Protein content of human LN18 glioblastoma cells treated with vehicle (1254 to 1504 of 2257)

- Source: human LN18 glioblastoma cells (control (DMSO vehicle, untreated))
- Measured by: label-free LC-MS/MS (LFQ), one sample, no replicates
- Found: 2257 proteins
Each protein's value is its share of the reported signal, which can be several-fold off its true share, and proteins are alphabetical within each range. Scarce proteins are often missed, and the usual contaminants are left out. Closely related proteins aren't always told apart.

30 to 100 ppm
- ABCD3, ATP-binding cassette sub-family D member 3
- ACADVL, Very long-chain specific acyl-CoA dehydrogenase, mitochondrial
- ACAT2, Acetyl-CoA acetyltransferase, cytosolic
- ACO1, Cytoplasmic aconitate hydratase
- ACO2, Aconitate hydratase, mitochondrial
- ADI1, Acireductone dioxygenase
- AK1, Adenylate kinase isoenzyme 1
- AK4, Adenylate kinase 4, mitochondrial
- AKAP8, A-kinase anchor protein 8
- AKR1C2/AKR1C1, Aldo-keto reductase family 1 member C2
- ALDH3A1, Aldehyde dehydrogenase, dimeric NADP-preferring
- ALDH3A2, Aldehyde dehydrogenase family 3 member A2
- ALDH9A1, 4-trimethylaminobutyraldehyde dehydrogenase
- AP1M1, AP-1 complex subunit mu-1
- AP1S1, AP-1 complex subunit sigma-1A
- AP2A1, AP-2 complex subunit alpha-1
- AP2S1, AP-2 complex subunit sigma
- AP3D1, AP-3 complex subunit delta-1
- AP3M1, AP-3 complex subunit mu-1
- AP3S1, AP-3 complex subunit sigma-1
- ARFIP1, Arfaptin-1
- ARFIP2, Arfaptin-2
- ARL1, ADP-ribosylation factor-like protein 1
- ARL3, ADP-ribosylation factor-like protein 3
- ATP5MF, ATP synthase F(0) complex subunit f, mitochondrial
- ATP6V1B2, V-type proton ATPase subunit B, brain isoform
- ATP6V1C1, V-type proton ATPase subunit C 1
- ATP6V1G1, V-type proton ATPase subunit G 1
- BAZ1B, Tyrosine-protein kinase BAZ1B
- BLMH, Bleomycin hydrolase
- BMS1, Ribosome biogenesis protein BMS1 homolog
- BOP1, Ribosome biogenesis protein BOP1
- BRK1, Protein BRICK1
- BTF3L4, Transcription factor BTF3 homolog 4
- BYSL, Bystin
- CAB39, Calcium-binding protein 39
- CAST, Calpastatin
- CCDC124, Coiled-coil domain-containing protein 124
- CHD1, Chromodomain-helicase-DNA-binding protein 1
- CHLSN, Protein cholesin
- CIAO2B, Cytosolic iron-sulfur assembly component 2B
- CIAPIN1, Anamorsin
- CISD1, CDGSH iron-sulfur domain-containing protein 1
- CISD2, CDGSH iron-sulfur domain-containing protein 2
- CLIP1, CAP-Gly domain-containing linker protein 1
- CLPX, ATP-dependent clpX-like chaperone, mitochondrial
- CNPY2, Protein canopy homolog 2
- COASY, Bifunctional coenzyme A synthase
- COMT, Catechol O-methyltransferase
- COPG2, Coatomer subunit gamma-2
- COPS4, COP9 signalosome complex subunit 4
- COPS5, COP9 signalosome complex subunit 5
- COX20, Cytochrome c oxidase assembly protein COX20, mitochondrial
- CPSF2, Cleavage and polyadenylation specificity factor subunit 2
- CSNK2A2, Casein kinase II subunit alpha'
- CSTB, Cystatin-B
- CTBP1, C-terminal-binding protein 1
- CTNNA1, Catenin alpha-1
- CTNNBL1, Beta-catenin-like protein 1
- CYGB, Cytoglobin
- CYRIB, CYFIP-related Rac1 interactor B
- DCPS, m7GpppX diphosphatase
- DDAH1, N(G),N(G)-dimethylarginine dimethylaminohydrolase 1
- DDX42, ATP-dependent RNA helicase DDX42
- DFFA, DNA fragmentation factor subunit alpha
- DNAJB1, DnaJ homolog subfamily B member 1
- DNAJC9, DnaJ homolog subfamily C member 9
- DPP3, Dipeptidyl peptidase 3
- DPP9, Dipeptidyl peptidase 9
- DRG1, Developmentally-regulated GTP-binding protein 1
- EHD1, EH domain-containing protein 1
- EIF2B4, Translation initiation factor eIF2B subunit delta
- ENOPH1, Enolase-phosphatase E1
- ESYT1, Extended synaptotagmin-1
- ETFA, Electron transfer flavoprotein subunit alpha, mitochondrial
- ETFB, Electron transfer flavoprotein subunit beta
- EXOSC5, Exosome complex component RRP46
- FAF2, FAS-associated factor 2
- FAH, Fumarylacetoacetase
- FAM120A, Constitutive coactivator of PPAR-gamma-like protein 1
- FAM98B, Protein FAM98B
- FGF2, Fibroblast growth factor 2
- FH, Fumarate hydratase, mitochondrial
- FHL2, Four and a half LIM domains protein 2
- FLOT2, Flotillin-2
- FNTA, Protein farnesyltransferase/geranylgeranyltransferase type-1 subunit alpha
- FUBP3, Far upstream element-binding protein 3
- GALK1, Galactokinase
- GATAD2B, Transcriptional repressor p66-beta
- GBE1, 1,4-alpha-glucan-branching enzyme
- GCLM, Glutamate--cysteine ligase regulatory subunit
- GEMIN5, Gem-associated protein 5
- GMFG, Glia maturation factor gamma
- GNAI3, Guanine nucleotide-binding protein G(i) subunit alpha-3
- GORASP2, Golgi reassembly-stacking protein 2
- GRHPR, Glyoxylate reductase/hydroxypyruvate reductase
- GRWD1, Glutamate-rich WD repeat-containing protein 1
- GSN, Gelsolin
- HECTD1, E3 ubiquitin-protein ligase HECTD1
- HGS, Hepatocyte growth factor-regulated tyrosine kinase substrate
- HIBADH, 3-hydroxyisobutyrate dehydrogenase, mitochondrial
- HLA-C, HLA class I histocompatibility antigen, C alpha chain
- HMGCS1, Hydroxymethylglutaryl-CoA synthase, cytoplasmic
- HNRNPH2, Heterogeneous nuclear ribonucleoprotein H2
- HSD17B10, 3-hydroxyacyl-CoA dehydrogenase type-2
- IARS1, Isoleucine--tRNA ligase, cytoplasmic
- IARS2, Isoleucine--tRNA ligase, mitochondrial
- IDH1, Isocitrate dehydrogenase [NADP] cytoplasmic
- IDH2, Isocitrate dehydrogenase [NADP], mitochondrial
- IGF2BP2, Insulin-like growth factor 2 mRNA-binding protein 2
- ITGA3, Integrin alpha-3
- JPT2, Jupiter microtubule associated homolog 2
- KIF2A, Kinesin-like protein KIF2A
- LAMP2, Lysosome-associated membrane glycoprotein 2
- LARP1, La-related protein 1
- LSM4, U6 snRNA-associated Sm-like protein LSm4
- MAP2K2, Dual specificity mitogen-activated protein kinase kinase 2
- MCFD2, Multiple coagulation factor deficiency protein 2
- METAP1, Methionine aminopeptidase 1
- MICAL2, [F-actin]-monooxygenase MICAL2
- MLEC, Malectin
- MOGS, Mannosyl-oligosaccharide glucosidase
- MOV10, Helicase MOV-10
- MSH6, DNA mismatch repair protein Msh6
- MVP, Major vault protein
- MYBBP1A, Myb-binding protein 1A
- NAE1, NEDD8-activating enzyme E1 regulatory subunit
- NAT10, RNA cytidine acetyltransferase
- NCAPG, Condensin complex subunit 3
- NCBP1, Nuclear cap-binding protein subunit 1
- NDUFA4, Cytochrome c oxidase subunit NDUFA4
- NDUFA5, NADH dehydrogenase [ubiquinone] 1 alpha subcomplex subunit 5
- NDUFA8, NADH dehydrogenase [ubiquinone] 1 alpha subcomplex subunit 8
- NDUFAB1, Acyl carrier protein, mitochondrial
- NDUFS3, NADH dehydrogenase [ubiquinone] iron-sulfur protein 3, mitochondrial
- NEDD8, Ubiquitin-like protein NEDD8
- NGDN, Neuroguidin
- NHERF1, Na(+)/H(+) exchange regulatory cofactor NHE-RF1
- NLN, Neurolysin, mitochondrial
- NNT, NAD(P) transhydrogenase, mitochondrial
- NOL10, Nucleolar protein 10
- NPM3, Nucleoplasmin-3
- NSUN2, RNA cytosine C(5)-methyltransferase NSUN2
- NT5DC1, 5'-nucleotidase domain-containing protein 1
- NUBP2, Cytosolic Fe-S cluster assembly factor NUBP2
- NUDCD3, NudC domain-containing protein 3
- NUFIP2, FMR1-interacting protein NUFIP2
- NUP160, Nuclear pore complex protein Nup160
- NUP62, Nuclear pore glycoprotein p62
- NXN, Nucleoredoxin
- OGDH, 2-oxoglutarate dehydrogenase complex component E1
- OTUD6B, Deubiquitinase OTUD6B
- P4HA2, Prolyl 4-hydroxylase subunit alpha-2
- PAFAH1B3, Platelet-activating factor acetylhydrolase IB subunit alpha1
- PAPSS1, Bifunctional 3'-phosphoadenosine 5'-phosphosulfate synthase 1
- PARVA, Alpha-parvin
- PCYOX1, Prenylcysteine oxidase 1
- PDCD10, Programmed cell death protein 10
- PDCL3, Phosducin-like protein 3
- PDLIM4, PDZ and LIM domain protein 4
- PELP1, Proline-, glutamic acid- and leucine-rich protein 1
- PGP, Glycerol-3-phosphate phosphatase
- PLOD3, Multifunctional procollagen lysine hydroxylase and glycosyltransferase LH3
- PMPCA, Mitochondrial-processing peptidase subunit alpha
- POLA1, DNA polymerase alpha catalytic subunit
- POLE3, DNA polymerase epsilon subunit 3
- PPAT, Amidophosphoribosyltransferase
- PPP1R18, Phostensin
- PPP2R1B, Serine/threonine-protein phosphatase 2A 65 kDa regulatory subunit A beta isoform
- PREP, Prolyl endopeptidase
- PRKAA1, 5'-AMP-activated protein kinase catalytic subunit alpha-1
- PRPF40A, Pre-mRNA-processing factor 40 homolog A
- PSMG2, Proteasome assembly chaperone 2
- PSPC1, Paraspeckle component 1
- PTPN23, Tyrosine-protein phosphatase non-receptor type 23
- PTRH2, Peptidyl-tRNA hydrolase 2, mitochondrial
- PUM3, Pumilio homolog 3
- PURB, Transcriptional regulator protein Pur-beta
- RAB14, Ras-related protein Rab-14
- RANBP2, E3 SUMO-protein ligase RanBP2
- RELA, Transcription factor p65
- RFC2, Replication factor C subunit 2
- RFC5, Replication factor C subunit 5
- RHOG, Rho-related GTP-binding protein RhoG
- RIC8A, Chaperone Ric-8A
- RRP1, Ribosomal RNA processing protein 1 homolog A
- RRP9, U3 small nucleolar RNA-interacting protein 2
- RTRAF, RNA transcription, translation and transport factor protein
- SACM1L, Phosphatidylinositol-3-phosphatase SAC1
- SDHB, Succinate dehydrogenase [ubiquinone] iron-sulfur subunit, mitochondrial
- SH3BGRL, Adapter SH3BGRL
- SH3KBP1, SH3 domain-containing kinase-binding protein 1
- SLK, STE20-like serine/threonine-protein kinase
- SMARCC1, SWI/SNF complex subunit SMARCC1
- SMARCD1, SWI/SNF-related matrix-associated actin-dependent regulator of chromatin subfamily D member 1
- SMU1, WD40 repeat-containing protein SMU1
- SNX1, Sorting nexin-1
- SNX6, Sorting nexin-6
- SPAG7, Sperm-associated antigen 7
- SQSTM1, Sequestosome-1
- SRP54, Signal recognition particle subunit SRP54
- SRPK2, SRSF protein kinase 2
- SRRM1, Serine/arginine repetitive matrix protein 1
- STK10, Serine/threonine-protein kinase 10
- STOML2, Stomatin-like protein 2, mitochondrial
- SUPT5H, Transcription elongation factor SPT5
- SUPT6H, Transcription elongation factor SPT6
- TBCD, Tubulin-specific chaperone D
- TCERG1, Transcription elongation regulator 1
- TECR, Very-long-chain enoyl-CoA reductase
- TFG, Protein TFG
- THBS1, Thrombospondin-1
- THYN1, Thymocyte nuclear protein 1
- TIMM44, Mitochondrial import inner membrane translocase subunit TIM44
- TIMM8A, Mitochondrial import inner membrane translocase subunit Tim8 A
- TJP2, Tight junction protein 2
- TK1, Thymidine kinase, cytosolic
- TMED7, Transmembrane emp24 domain-containing protein 7
- TMED9, Transmembrane emp24 domain-containing protein 9
- TNPO3, Transportin-3
- TOMM34, Mitochondrial import receptor subunit TOM34
- TOMM70, Mitochondrial import receptor subunit TOM70
- TRIM25, E3 ubiquitin/ISG15 ligase TRIM25
- TRIP6, Thyroid receptor-interacting protein 6
- TUBA1C, Tubulin alpha-1C chain
- UAP1, UDP-N-acetylhexosamine pyrophosphorylase
- UBAP2L, Ubiquitin-associated protein 2-like
- UBE2E2, Ubiquitin-conjugating enzyme E2 E2
- UBE2S, Ubiquitin-conjugating enzyme E2 S
- UBE2Z, Ubiquitin-conjugating enzyme E2 Z
- UBQLN2, Ubiquilin-2
- UBR4, E3 ubiquitin-protein ligase UBR4
- UBR7, Putative E3 ubiquitin-protein ligase UBR7
- UBTF, Nucleolar transcription factor 1
- UCHL5, Ubiquitin carboxyl-terminal hydrolase isozyme L5
- UFD1, Ubiquitin recognition factor in ER-associated degradation protein 1
- UGP2, UTP--glucose-1-phosphate uridylyltransferase
- UQCRB, Cytochrome b-c1 complex subunit 7
- UROD, Uroporphyrinogen decarboxylase
- VAT1, Synaptic vesicle membrane protein VAT-1 homolog
- VDAC3, Non-selective voltage-gated ion channel VDAC3
- VPS37B, Vacuolar protein sorting-associated protein 37B
- WBP11, WW domain-binding protein 11
- WDR43, WD repeat-containing protein 43
- WDR5, WD repeat-containing protein 5
- WDR82, WD repeat-containing protein 82
- XPO5, Exportin-5
- XRN2, 5'-3' exoribonuclease 2
- ZC3H18, Zinc finger CCCH domain-containing protein 18
- ZC3HAV1, Zinc finger CCCH-type antiviral protein 1
- ZRANB2, Zinc finger Ran-binding domain-containing protein 2